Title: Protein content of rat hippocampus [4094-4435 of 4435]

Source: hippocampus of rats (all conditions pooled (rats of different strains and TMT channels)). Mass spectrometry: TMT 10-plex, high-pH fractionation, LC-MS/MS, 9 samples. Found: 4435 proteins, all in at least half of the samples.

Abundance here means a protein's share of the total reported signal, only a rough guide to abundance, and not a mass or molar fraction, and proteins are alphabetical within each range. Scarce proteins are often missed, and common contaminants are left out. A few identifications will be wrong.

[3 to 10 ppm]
A0A0G2K8L9
Abcb10 (ATP-binding cassette sub-family B member 10, mitochondrial) [Q5FVL8]
Abcc4 (ATP-binding cassette subfamily C member 4) [F1M3J4]
Abhd4 ((Lyso)-N-acylphosphatidylethanolamine lipase) [D3ZAW4]
Acot8 (Acyl-coenzyme A thioesterase 8) [Q8VHK0]
Acox3 (Peroxisomal acyl-coenzyme A oxidase 3) [Q63448]
Adnp (Activity-dependent neuroprotector homeobox protein) [Q9JKL8]
Aida (Axin interactor, dorsalization-associated protein) [B1WBV1]
Akap9 (A-kinase anchoring protein 9) [F1LPB4]
Aldh1a2 (Retinal dehydrogenase 2) [Q63639]
Ap1s1 [B5DFI3]
Ap3m1 (AP-3 complex subunit mu-1) [P53676]
Apba2 (Amyloid-beta A4 precursor protein-binding family A member 2) [O35431]
Apoa2 (Apolipoprotein A-II) [P04638]
Arid1a (AT-rich interaction domain 1A) [D4A3E3]
Atg5 (Autophagy protein 5) [Q3MQ06]
B1WC88 (UPF0729 protein C18orf32 homolog)
Babam1 (BRISC and BRCA1-A complex member 1) [Q5XIJ6]
Bag1 (BAG family molecular chaperone regulator 1) [B0K019]
C19h1orf198 (Similar to human chromosome 1 open reading frame 198) [D3ZY47]
Cavin3 (Caveolae-associated protein 3) [Q9Z1H9]
Cbr4 (3-oxoacyl-[acyl-carrier-protein] reductase) [Q7TS56]
Cdk17 (Cyclin-dependent kinase 17) [O35831]
Cnnm3 (Metal transporter) [D4ACK7]
Cntn4 (Contactin-4) [Q62845]
Cog3 (Conserved oligomeric Golgi complex subunit 3) [Q5XHZ8]
Commd9 (COMM domain containing 9) [Q3MIE7]
Cpsf1 (Cleavage and polyadenylation specificity factor subunit 1) [B5DEL2]
Cracd (Capping protein inhibiting regulator of actin dynamics) [D4A5F4]
Csnk1g2/Csnk1g3 (Casein kinase I isoform gamma-2) [Q62762]
Cstf2 (Cleavage stimulation factor subunit 2) [B4F7F1]
Cxadr (Coxsackievirus and adenovirus receptor homolog) [Q9R066]
Cyb5r2 (NADH-cytochrome b5 reductase 2) [Q6AY12]
Ddhd2 (DDHD domain containing 2) [D3ZJ91]
Des (Desmin) [P48675]
Dnajc16 (DnaJ homolog subfamily C member 16) [Q5FVM7]
Dvl1 (Segment polarity protein dishevelled homolog DVL-1) [Q9WVB9]
Dzip3 (RING-type E3 ubiquitin transferase) [D4A1V8]
Efnb2 [B2B9A9]
Eif2ak2 (Interferon-induced, double-stranded RNA-activated protein kinase) [Q63184]
Eif2b5 (Translation initiation factor eIF2B subunit epsilon) [Q64350]
Elac2 (Zinc phosphodiesterase ELAC protein 2) [Q8CGS5]
Elapor2 (Endosome-lysosome associated apoptosis and autophagy regulator family member 2) [F1M4B6]
Enpep (Glutamyl aminopeptidase) [P50123]
Exoc6b (Exocyst complex component) [A0A0G2JYR1]
Exosc1 (Exosome component 1) [M0R5B6]
Faim (Fas apoptotic inhibitory molecule 1) [Q8R5H8]
Fam169a (Family with sequence similarity 169, member A) [D3ZKX8]
Fam171a1 (Family with sequence similarity 171, member A1) [D4A7Y4]
Fam185a [M0RDY2]
Fam81a (Protein FAM81A) [D4A7T8]
Fars2 (Phenylalanine--tRNA ligase, mitochondrial) [Q6AYQ3]
Focad (Focadhesin) [F1LU27]
Gadd45gip1 (Large ribosomal subunit protein mL64) [Q5XJW2]
Gar1 (H/ACA ribonucleoprotein complex subunit 1) [Q6AYA1]
Gbf1 (Golgi brefeldin A resistant guanine nucleotide exchange factor 1) [F1M8X9]
Gnal (Guanine nucleotide-binding protein G(olf) subunit alpha) [P38406]
Golga2 (Golgin subfamily A member 2) [Q62839]
Gpn1 (GPN-loop GTPase) [B1WBZ7]
Gsdme (Gasdermin E) [A0A0G2K6Y3]
Gtf2a2 (Transcription initiation factor IIA subunit 2) [O08950]
Hax1 (HCLS1-associated protein X-1) [Q7TSE9]
Iqgap1 [G3V7Q7]
Irak1 (Interleukin-1 receptor-associated kinase 1) [B2RYH5]
Jakmip1 (Janus kinase and microtubule-interacting protein 1) [Q3SWS9]
Kcnc1 (Voltage-gated potassium channel KCNC1) [P25122]
Kcnc3 (Voltage-gated potassium channel KCNC3) [Q01956]
Kcnip3 (Calsenilin) [Q9JM47]
Kctd3 (Potassium channel tetramerization domain containing 3) [D3ZNX0]
Kctd6 (Potassium channel tetramerization domain containing 6) [G3V6Z2]
Kdm1a [F1MA31]
Krt18 (Keratin, type I cytoskeletal 18) [Q5BJY9]
L3hypdh [D3ZV91]
Lama1 (Basement membrane-specific heparan sulfate proteoglycan core protein) [D4A409]
Lama2 (Laminin subunit alpha 2) [F1M614]
Lbh [F1M635]
Lmtk2 (Serine/threonine-protein kinase LMTK2) [D3ZBH5]
Lrrc8b (Leucine rich repeat containing 8 VRAC subunit B) [D4A758]
Lsg1 (Large subunit GTPase 1 homolog) [Q5BJT6]
M0R6W5
Mad1l1 (Mitotic arrest deficient 1 like 1) [D3ZIV3]
Magi3 (Membrane-associated guanylate kinase, WW and PDZ domain-containing protein 3) [Q9JK71]
Map4k2 (Mitogen-activated protein kinase kinase kinase kinase) [D3ZXB1]
Mertk (Tyrosine-protein kinase Mer) [P57097]
Mlip (Muscular LMNA-interacting protein) [A0A096MK47]
Mlst8 (Target of rapamycin complex subunit LST8) [Q9Z2K5]
Mrpl16 (Large ribosomal subunit protein uL16m) [Q5M818]
Mrpl22 (Large ribosomal subunit protein uL22m) [P0C2C0]
Mrpl40 (Large ribosomal subunit protein mL40) [P83565]
Mrps17 [D3ZTR1]
Mrps23 (Small ribosomal subunit protein mS23) [D3ZIN7]
Mrps31 (Small ribosomal subunit protein mS31) [B0BN56]
Mtap (S-methyl-5-thioadenosine phosphorylase) [A0A0G2K583]
Mtfmt (Methionyl-tRNA formyltransferase, mitochondrial) [Q5I0C5]
Nat14 [D3ZI74]
Ncor2 (Nuclear receptor co-repressor 2) [A0A0G2JU91]
Ndufaf7 (Protein arginine methyltransferase NDUFAF7, mitochondrial) [Q5XI79]
Nhsl1 (NHS-like 1) [A0A0G2JZL4]
Npc1 (NPC intracellular cholesterol transporter 1) [G3V7K5]
Ntng1 (Netrin-G1) [F1LWK9]
Nudt19 (Acyl-coenzyme A diphosphatase NUDT19) [Q6AYD9]
Nufip2 (Nuclear FMR1 interacting protein 2) [D3ZC82]
Pdzd11 (PDZ domain containing 11 (Predicted), isoform CRA_c) [B5DEN7]
Pelp1 (Proline-, glutamic acid- and leucine-rich protein 1) [Q56B11]
Phf3 (PHD finger protein 3) [D3ZKI5]
Pja2 (E3 ubiquitin-protein ligase Praja-2) [Q63364]
Plbd2 (Putative phospholipase B-like 2) [Q4QQW8]
Plppr2 (Phospholipid phosphatase-related protein type 2) [Q6W5G4]
Pofut2 (GDP-fucose protein O-fucosyltransferase 2) [D3ZUN5]
Ppil1 (Peptidyl-prolyl cis-trans isomerase) [Q4KLI4]
Prkra (Interferon-inducible double-stranded RNA-dependent protein kinase activator A) [Q4V8C7]
Prmt8 (Protein arginine methyltransferase 8) [F1LWG2]
Prpf4 (U4/U6 small nuclear ribonucleoprotein Prp4) [D4A7J8]
Prrc2b (Proline-rich coiled-coil 2B) [D3ZZ51]
Ptcd3 (Small ribosomal subunit protein mS39) [D3ZGM1]
Ptdss1 (Phosphatidylserine synthase 1) [Q5PQL5]
Ptpdc1 [D4ACD9]
Ptpn5 (Tyrosine-protein phosphatase non-receptor type 5) [P35234]
Ptprt (protein-tyrosine-phosphatase) [F1LXJ9]
Ptrh2 [Q5XI86]
Q4G008 (Uncharacterized protein KIAA0930 homolog)
Rab34 (Ras-related protein Rab-34) [Q5U1Y1]
Rab3d (GTP-binding protein Rab-3D) [Q63942]
Rab9b (small monomeric GTPase) [D3ZP15]
Rabgap1l (RAB GTPase activating protein 1-like) [D3ZKH6]
Rabl3 [D4A1C1]
Ralgps1 (Ras-specific guanine nucleotide-releasing factor RalGPS1) [D3ZLR4]
Rap1a (Ras-related protein Rap-1A) [P62836]
Rapgef5 (Rap guanine nucleotide exchange factor 5) [P83900]
Rbck1 (RanBP-type and C3HC4-type zinc finger-containing protein 1) [Q62921]
Rbm4b (RNA-binding protein 4B) [Q64LC9]
Ric8a (Chaperone Ric-8A) [Q80ZG1]
Rnf114 (E3 ubiquitin-protein ligase RNF114) [Q6J2U6]
Rnf170 [M0R436]
Rnf39 (RING finger protein 39) [Q920M2]
Rnf41 (E3 ubiquitin-protein ligase NRDP1) [G3V930]
Rp2 (Protein XRP2) [D3ZTJ0]
Rps6kc1 (non-specific serine/threonine protein kinase) [D3Z991]
Sdf2l1 (Stromal cell-derived factor 2-like 1) [D4A9Y0]
Sec63 (Translocation protein SEC63 homolog) [D4A2Z6]
Sepsecs [B2GV97]
Sf3a2 (Splicing factor 3A subunit 2) [Q6AXT8]
Sgsm2 (Small G protein signaling modulator 2) [A0A0G2K6Y4]
Sh3bp4 (SH3 domain-binding protein 4) [Q9JJS5]
Shd [B0BN15]
Skic8 (Superkiller complex protein 8) [Q4V7A0]
Smndc1 (Survival of motor neuron-related-splicing factor 30) [Q4QQU6]
Snx14 (Sorting nexin-14) [A0A0G2JUV6]
Snx16 (Sorting nexin-16) [P57769]
Sorbs3 [Q5XIL4]
Sorcs3 (VPS10 domain-containing receptor SorCS3) [D4A2I9]
Spr (Sepiapterin reductase) [P18297]
Spry2 (Protein sprouty homolog 2) [Q5HZA2]
Sqstm1 (Sequestosome-1) [O08623]
Ssr4 (Translocon-associated protein subunit delta) [Q07984]
Svop (Synaptic vesicle 2-related protein) [Q9Z2I7]
Tbk1 (Serine/threonine-protein kinase TBK1) [D4A7D3]
Tcf25 (Transcription factor 25) [D3ZC46]
Tfcp2 (Transcription factor CP2) [G3V969]
Tgfb1i1 (Transforming growth factor beta-1-induced transcript 1 protein) [Q99PD6]
Tmf1 (TATA element modulatory factor 1) [A0A0G2JZ48]
Tmx4 (Thioredoxin-related transmembrane protein 4) [G3V912]
Trappc2 (Trafficking protein particle complex 2) [Q5BJL8]
Tspan13/Tspan31 (Tetraspanin-13) [Q5FVL6]
Uckl1 (Uridine-cytidine kinase) [D3ZYQ8]
Ugt8 (2-hydroxyacylsphingosine 1-beta-galactosyltransferase) [Q09426]
Unc119b (Malectin) [A0A0G2K351]
Unc5d (Netrin receptor UNC5D) [F1LW30]
Unc80 (Unc-80 homolog, NALCN channel complex subunit) [D3ZXX3]
Upf3b (UPF3B, regulator of nonsense mediated mRNA decay) [D3ZBE8]
Usp35 (Ubiquitin carboxyl-terminal hydrolase) [F1M8S4]
Vkorc1l1 (Vitamin K epoxide reductase complex subunit 1-like protein 1) [Q6TEK3]
Vps4b (vesicle-fusing ATPase) [Q4KLL7]
Xkr4 (XK-related protein 4) [Q5GH59]
Zfp483 [Q99PJ8]
Zfp512 (Zinc finger protein 512) [D3ZIF0]
Zfyve27 (Protrudin) [Q6P7B7]

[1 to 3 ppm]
Abhd10 (Palmitoyl-protein thioesterase ABHD10, mitochondrial) [Q5I0K5]
Acadsb (Short/branched chain specific acyl-CoA dehydrogenase, mitochondrial) [P70584]
Acbd5 (Acyl-CoA-binding domain-containing protein 5) [A0FKI7]
Acox1 (Peroxisomal acyl-coenzyme A oxidase 1) [P07872]
Acsl5 (Long-chain-fatty-acid--CoA ligase 5) [O88813]
Adgrg1 (Adhesion G-protein coupled receptor G1) [Q8K3V3]
Agps (Alkyldihydroxyacetonephosphate synthase, peroxisomal) [Q9EQR2]
Akt1s1 (AKT1 substrate 1) [D3ZH75]
Aldh1l2 (10-formyltetrahydrofolate dehydrogenase) [D3ZTP0]
Anapc5 (Anaphase-promoting complex subunit 5) [A1L1K3]
Anapc7 (Anaphase promoting complex subunit 7) [D3ZIT4]
Arpp21 (cAMP regulated phosphoprotein 21) [D3ZQR3]
Ash2l (ASH2 like histone lysine methyltransferase complex subunit) [D3ZTV7]
Bag4 [F1M3K6]
Bcam (Basal cell adhesion molecule) [Q9ESS6]
Bcl2l2 (Bcl-2-like protein 2) [O88996]
Casp3 (Caspase-3) [P55213]
Cbarp (CACN subunit beta associated regulatory protein) [F1MAS1]
Ccdc149 (Coiled-coil domain containing 149) [F1LVF5]
Ccdc50 (Coiled-coil domain-containing protein 50) [Q810U0]
Cdh6 (Cadherin-6) [P55280]
Ces1c (Carboxylesterase 1C) [P10959]
Clcc1 (Chloride channel CLIC-like protein 1) [Q9WU61]
Clcn6 (Chloride channel protein) [D4A3H5]
Cnot10 (CCR4-NOT transcription complex subunit 10) [Q5XIA4]
Cnot7 [B3DMA5]
Cntnap4 (Contactin associated protein family member 4) [F1M3J7]
Coil (Coilin) [E9PTJ1]
Ctr9 (RNA polymerase-associated protein CTR9 homolog) [G3V897]
Ctsf (Cathepsin F) [Q499S6]
Ddc (Aromatic-L-amino-acid decarboxylase) [P14173]
Dennd11 (DENN domain-containing protein 11) [Q0PGW2]
Dennd4c (DENN domain containing 4C) [A0A0G2K089]
Dhx36 (ATP-dependent DNA/RNA helicase DHX36) [D4A2Z8]
Eif4e2 (Eukaryotic translation initiation factor 4E type 2) [A0A0U1RRU1]
Eif4enif1 (Eukaryotic translation initiation factor 4E nuclear import factor 1) [D4ACF1]
Eif6 (Eukaryotic translation initiation factor 6) [Q3KRD8]
Ephx2 (Bifunctional epoxide hydrolase 2) [P80299]
Exd2 (Exonuclease 3'-5' domain-containing protein 2) [B2GUW4]
F7F163
Fen1 (Flap endonuclease 1) [Q5XIP6]
Fez1 (Fasciculation and elongation protein zeta-1) [P97577]
Galc (Galactocerebrosidase) [G3V6H1]
Gnpat (Dihydroxyacetone phosphate acyltransferase) [Q9ES71]
Gpc6 (Glypican 6) [A0A096MJY1]
Gprasp2 (G protein-coupled receptor associated sorting protein 2) [D4A542]
Gprc5b (G protein-coupled receptor, class C, group 5, member B) [D4A3F5]
Gramd1b (GRAM domain containing 1B) [D3ZYJ5]
Gramd4 (GRAM domain containing 4) [F1LYJ8]
Grm8 (Metabotropic glutamate receptor 8) [P70579]
Hap1 (Huntingtin-associated protein 1) [P54256]
Igsf1 (Immunoglobulin superfamily member 1) [Q925N6]
Irf2bp1 (Interferon regulatory factor 2 binding protein 1) [D4AAZ8]
Irf2bpl (Probable E3 ubiquitin-protein ligase IRF2BPL) [Q5EIC4]
Jcad (Junctional cadherin 5 associated) [F1M6T3]
Jmy (Junction mediating and regulatory protein, p53 cofactor) [M0R8J3]
Kbtbd3 (Kelch repeat and BTB domain containing 3) [D4A7F5]
Kcna6 (Potassium voltage-gated channel subfamily A member 6) [P17659]
Kcnab1 (Voltage-gated potassium channel subunit beta-1) [P63144]
Kcnn2/Kcnn1/Kcnn3 (Small conductance calcium-activated potassium channel protein 2) [P70604]
Kcnt2 (Potassium channel subfamily T member 2) [Q6UVM4]
Kif21b (Kinesin-like protein KIF21B) [F1M5N7]
Lemd3 (Inner nuclear membrane protein Man1) [F1LWZ8]
Lgmn (Legumain) [Q9R0J8]
Lims1 (LIM and senescent cell antigen-like-containing domain protein) [C0KUC5]
LOC691056 (5E5 antigen) [Q63003]
Lrrc4c (Leucine rich repeat containing 4C) [D3ZXT1]
Lrsam1 (Leucine rich repeat and sterile alpha motif containing 1) [D3ZI42]
Lurap1 (Leucine rich adaptor protein 1) [D4A8G3]
M0R9Y7
Map3k7 (Mitogen-activated protein kinase kinase kinase 7) [P0C8E4]
Mre11 (Double-strand break repair protein MRE11) [Q9JIM0]
Mrpl41 (Large ribosomal subunit protein mL41) [Q5BJX1]
Msrb2 (Methionine-R-sulfoxide reductase B2, mitochondrial) [Q4FZX5]
Mvb12b (Multivesicular body subunit 12B) [D4A732]
Myo1e (Unconventional myosin-Ie) [Q63356]
Nup155 (Nuclear pore complex protein Nup155) [P37199]
Nup54 (Nuclear pore complex protein Nup54) [P70582]
Ostf1 (Osteoclast-stimulating factor 1) [Q6P686]
Otud7a (ubiquitinyl hydrolase 1) [D4ABZ4]
Oxa1l (OXA1L, mitochondrial inner membrane protein) [D3ZRH1]
Pafah1b3 (Platelet-activating factor acetylhydrolase IB subunit alpha1) [O35263]
Paox [D3Z8W0]
Pcm1 (Pericentriolar material 1) [G3V7E6]
Pdzd4 (PDZ domain containing 4) [D3ZLI9]
Pik3r2 (Phosphatidylinositol 3-kinase regulatory subunit beta) [Q63788]
Plcxd2 (Phosphatidylinositol-specific phospholipase C, X domain containing 2) [D4A4P6]
Pllp (Plasmolipin) [P47987]
Pnma2 (PNMA family member 2) [D4A068]
Ppp1r1a (Protein phosphatase 1 regulatory subunit 1A) [P19103]
Ppp1r3d (Protein phosphatase 1 regulatory subunit 3) [D3ZZ26]
Ppp4r2 (Protein phosphatase 4, regulatory subunit 2) [D4A8H5]
Prpf38b (Pre-mRNA-splicing factor 38B) [Q6AXY7]
Psmf1 (Proteasome inhibitor PI31 subunit) [Q5XIU5]
Ptpn3 (Tyrosine-protein phosphatase non-receptor type) [A0A096MJT2]
Rars2 (Probable arginine--tRNA ligase, mitochondrial) [F7FFR1]
Rbm17 (Splicing factor 45) [Q6AY02]
Rdh11 (NADP-retinol dehydrogenase) [Q6AXX5]
Retreg3 (Fam134c protein) [B2GV94]
RGD1560784 [D3ZL45]
Rig1 (RNA helicase) [D4ADT5]
Rnf40 (E3 ubiquitin-protein ligase BRE1B) [Q8CJB9]
Robo1 (Roundabout homolog 1) [O55005]
Rpa1 (Replication protein A subunit) [A0A0G2KAT3]
Rpa2 (Replication protein A 32 kDa subunit) [Q63528]
Scn8a (Sodium channel protein type 8 subunit alpha) [O88420]
Scrib (Protein scribble homolog) [D3ZWS0]
Scyl1 (N-terminal kinase-like protein) [Q5M9F8]
Sgpl1 (Sphingosine-1-phosphate lyase 1) [Q8CHN6]
Slc12a9 (Solute carrier family 12 member 9) [Q66HR0]
Slc24a4 (Slc24a4 protein) [D3ZCC3]
Slc25a19 (Mitochondrial thiamine pyrophosphate carrier) [Q6AYL0]
Slc33a1 (Acetyl-coenzyme A transporter 1) [Q6AYY8]
Smarcd1 (SWI/SNF related, matrix associated, actin dependent regulator of chromatin, subfamily d, member 1) [D3ZBS9]
Smpd1 (Sphingomyelin phosphodiesterase) [Q5XIA6]
Sntb2 (Beta-2-syntrophin) [D3ZMX6]
Stat5b/Stat5a (Signal transducer and activator of transcription 5B) [P52632]
Stk32c (Serine/threonine-protein kinase 32C) [D4A3D9]
Syt11 (Synaptotagmin-11) [O08835]
Tacc1 (Transforming, acidic coiled-coil containing protein 1) [D4A927]
Tex2 (Testis expressed 2) [G3V9L1]
Thra (Thyroid hormone receptor alpha) [P63059]
Tigar (RCG30218, isoform CRA_b) [Q566D2]
Tmem106b (Transmembrane protein 106B) [Q6AYA5]
Tmem121b (Transmembrane protein 121B) [M0R697]
Tmem135 (Transmembrane protein 135) [Q5U4F4]
Tmod3 [Q6AXW2]
Tor1a (Torsin-1A) [Q68G38]
Tph2 (Tryptophan 5-hydroxylase 2) [Q8CGU9]
Tusc2 (Tumor suppressor 2, mitochondrial calcium regulator) [D3Z8Q5]
Ubac1 (Ubiquitin-associated domain-containing protein 1) [Q5XIR9]
Ubac2 (Ubiquitin-associated domain-containing protein 2) [Q3KR85]
Ube2ql1 [D3ZXV0]
Ube3b (Ubiquitin-protein ligase E3B) [A0A0G2K0E7]
Upf2 (UPF2, regulator of nonsense mediated mRNA decay) [D3ZT03]
Urod (Uroporphyrinogen decarboxylase) [P32362]
Vps39 (VPS39 subunit of HOPS complex) [E9PT04]
Vps4a (Vacuolar protein sorting-associated protein 4A) [Q793F9]
Vwa5a (von Willebrand factor A domain-containing protein 5A) [Q75WE7]
Washc5 (WASH complex subunit 5) [F1M1B3]
Wdr6 (tRNA (34-2'-O)-methyltransferase regulator WDR6) [Q5XFW6]
Wdr81 (WD repeat-containing protein 81) [D4A929]
Wrnip1 (ATPase WRNIP1) [Q8CG07]
Xylb (Xylulose kinase) [Q3MIF4]
Yme1l1 (ATP-dependent zinc metalloprotease YME1L1) [Q925S8]

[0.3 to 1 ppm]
Alpl (Alkaline phosphatase, tissue-nonspecific isozyme) [P08289]
Als2 (Alsin) [P0C5Y8]
C5h1orf50 (Similar to human chromosome 1 open reading frame 50) [D4A7G9]
Grb14 (Growth factor receptor-bound protein 14) [O88900]
Itgb2 (Integrin beta) [B2RYB8]
Ldah (Lipid droplet-associated hydrolase) [Q5HZX7]
Lzts1 (Leucine zipper putative tumor suppressor 1) [Q8CFC9]
Osbpl11 (Oxysterol-binding protein) [F1LWM8]
Osbpl7 (Oxysterol-binding protein) [D4A0G0]
Peak1 (Inactive tyrosine-protein kinase PEAK1) [D4A563]
Ppp1r37 (Protein phosphatase 1 regulatory subunit 37) [B2RYF1]
Sart1 (U4/U6.U5 tri-snRNP-associated protein 1) [Q5XIW8]
Serpinb1a (Leukocyte elastase inhibitor A) [Q4G075]
Surf1 (Surfeit locus protein 1) [Q9QXU2]
Sympk (Symplekin) [F1LSH0]
Xpo6 (Exportin-6) [G3V858]

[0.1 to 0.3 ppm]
Lnpep (Leucyl-cystinyl aminopeptidase) [P97629]
LOC100911713 [D3ZMS0]
Pkib (cAMP-dependent protein kinase inhibitor beta) [P27775]
Rab11fip2 (Rab11 family-interacting protein 2) [D3ZD48]